Insoluble urea-fraction proteins of human HEK293 cells expressing GFP-tagged huntingtin exon 1 with 72 glutamines versus GFP (1 to 150 of 301)

HEK293 cells were transfected either with huntingtin exon 1 carrying an expanded 72-glutamine tract fused to GFP, or with GFP alone. GFP fusions of this fragment are widely used to visualise huntingtin inclusions, but this study found that the GFP tag changes the composition and ultrastructure of the inclusions. After 48 hours, proteins that resisted non-ionic detergents and Sarkosyl were dissolved in 8 M urea, enriching for aggregates and the proteins they sequester.

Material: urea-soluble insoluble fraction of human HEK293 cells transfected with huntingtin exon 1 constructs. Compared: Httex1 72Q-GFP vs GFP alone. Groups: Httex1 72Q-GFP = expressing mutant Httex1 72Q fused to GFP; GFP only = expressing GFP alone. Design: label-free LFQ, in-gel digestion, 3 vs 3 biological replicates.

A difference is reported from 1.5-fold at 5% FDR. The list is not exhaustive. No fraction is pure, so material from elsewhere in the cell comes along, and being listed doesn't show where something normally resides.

Of 1702 proteins compared, 242 were higher and 59 lower in “Httex1 72Q-GFP” than in “GFP only”.

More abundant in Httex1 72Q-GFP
Gene,Fold,Same direction in
CLINT1,690-fold,3/3
UBQLN4,670-fold,3/3
PICALM,510-fold,3/3
DNAJC7,300-fold,3/3
ST13/ST13P5/ST13P4,230-fold,3/3
ZYX,190-fold,3/3
PEX19,170-fold,3/3
DNAJB1,120-fold,3/3
TAGLN2,120-fold,3/3
MAGED1,100-fold,3/3
CHORDC1,76-fold,3/3
MLF2,75-fold,3/3
PRRC2B,64-fold,3/3
SH3GLB1,58-fold,3/3
SEPTIN2,56-fold,3/3
LSM14A,56-fold,3/3
SDCBP,54-fold,3/3
YTHDF1,51-fold,3/3
YTHDF3,46-fold,3/3
RBM12,37-fold,3/3
EIF4E2,37-fold,3/3
YTHDF2,36-fold,3/3
ENAH,33-fold,3/3
ANKHD1,31-fold,3/3
PSMC1,31-fold,3/3
EIF4ENIF1,31-fold,3/3
DBNL,29-fold,3/3
UBXN1,27-fold,3/3
TFRC,27-fold,3/3
PSMC5,25-fold,3/3
RAD23B,24-fold,3/3
TIA1,24-fold,3/3
DNAJA2,23-fold,3/3
IGF2R,23-fold,3/3
CELF1,22-fold,3/3
BAG4,19-fold,3/3
SEC31A,19-fold,3/3
UBAP2,18-fold,3/3
ATXN2,18-fold,3/3
EDC3,17-fold,3/3
AURKA,17-fold,3/3
ANXA11,16-fold,3/3
ANKRD17,15-fold,3/3
PSMC2,14-fold,3/3
DNAJA1,14-fold,3/3
TTK,13-fold,3/3
PUM1,13-fold,3/3
PSMD14,12-fold,3/3
PSMA4,12-fold,3/3
CDK1,12-fold,3/3
INTS7,12-fold,3/3
PSMC4,12-fold,3/3
EIF4G2,12-fold,3/3
EXOC4,11-fold,3/3
SEPTIN7,11-fold,3/3
ASNS,11-fold,3/3
GIGYF2,10-fold,3/3
PSMD6,10-fold,3/3
DCXR,9.9-fold,3/3
PSMA2,9.5-fold,3/3
STAU2,9.5-fold,3/3
DDX6,9.3-fold,3/3
SEC23A,9.1-fold,3/3
PSMD1,8.8-fold,3/3
COPB1,8.8-fold,3/3
PCBP1,8.5-fold,3/3
PFN1,8.5-fold,3/3
PSMD3,8.2-fold,3/3
HSPB1,8.2-fold,3/3
PSMC3,8-fold,3/3
AP1G1,8-fold,3/3
GOLGA2,7.8-fold,3/3
PSMB1,7.8-fold,3/3
TIAL1,7.8-fold,3/3
SNAP47,7.7-fold,3/3
PSMC6,7.7-fold,3/3
GART,7.6-fold,3/3
ESYT1,7.4-fold,3/3
RPL35A,7.2-fold,3/3
CDC6,6.9-fold,3/3
PYGL,6.8-fold,3/3
NDUFB10,6.8-fold,3/3
FUS,6.8-fold,3/3
RPS27A,6.5-fold,3/3
LUZP1,6.5-fold,3/3
HSPA2,6.3-fold,3/3
DCTN1,6.2-fold,3/3
CARM1,6-fold,3/3
VPS45,6-fold,3/3
PRRC2C,5.8-fold,3/3
PSMD2,5.7-fold,3/3

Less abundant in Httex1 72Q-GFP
Gene name,Fold,Same direction in
RNF123,3.3-fold,3/3
TMEM43,2.8-fold,3/3
DDOST,2.4-fold,3/3
DLST,2.4-fold,3/3
EEF1D,2.4-fold,2/2
YBX1,2.4-fold,3/3
SRSF3,2.1-fold,3/3
DDX47,2.1-fold,3/3
LMNA,2.1-fold,3/3
KRR1,2.1-fold,3/3
VRK1,2-fold,3/3
RBM42,2-fold,3/3
XPO7,2-fold,3/3
LUC7L2,2-fold,3/3
LMNB2,2-fold,3/3
SHMT2,2-fold,3/3
CPNE8,1.9-fold,3/3
CPSF6,1.9-fold,3/3
NCOA5,1.9-fold,3/3
PRPF31,1.9-fold,3/3
PES1,1.9-fold,3/3
PUM3,1.9-fold,3/3
RRS1,1.9-fold,3/3
HDAC1,1.8-fold,3/3
CTNNBL1,1.8-fold,3/3
RSF1,1.8-fold,3/3
RPN1,1.8-fold,3/3
LMNB1,1.8-fold,3/3
RBMX,1.8-fold,3/3
ATP5F1B,1.8-fold,3/3
XRCC6,1.8-fold,3/3
SIN3A,1.8-fold,3/3
TMPO,1.7-fold,3/3
HNRNPK,1.7-fold,3/3
DEK,1.7-fold,3/3
RCL1,1.7-fold,3/3
RCC1,1.7-fold,3/3
GNL3,1.7-fold,3/3
FBL,1.7-fold,3/3
SYNCRIP,1.7-fold,3/3
BRIX1,1.7-fold,3/3
HNRNPA0,1.7-fold,3/3
NXF1,1.6-fold,3/3
MACROH2A1,1.6-fold,3/3
HNRNPA2B1,1.6-fold,3/3
HNRNPA1/HNRNPA1L3,1.6-fold,3/3
RPN2,1.6-fold,3/3
LUC7L3,1.6-fold,3/3
RPF1,1.6-fold,3/3
RRP8,1.6-fold,3/3
DDX56,1.6-fold,3/3
RBM39,1.6-fold,3/3
MDC1,1.6-fold,3/3
RIF1,1.5-fold,3/3
PSPC1,1.5-fold,3/3
HNRNPM,1.5-fold,3/3
EIF4A3,1.5-fold,3/3
NOP58,1.5-fold,3/3
EBNA1BP2,1.5-fold,3/3

The largest gains are in the clathrin adaptors CLINT1 and PICALM, ubiquilin-4, and co-chaperones such as DNAJC7, ST13 and DNAJB1. Cytoskeletal and adhesion proteins (zyxin, transgelin-2, septins, ENAH, drebrin-like protein) and the YTHDF m6A readers also rise. The very large ratios largely reflect proteins that are barely detected in this fraction from GFP-only cells.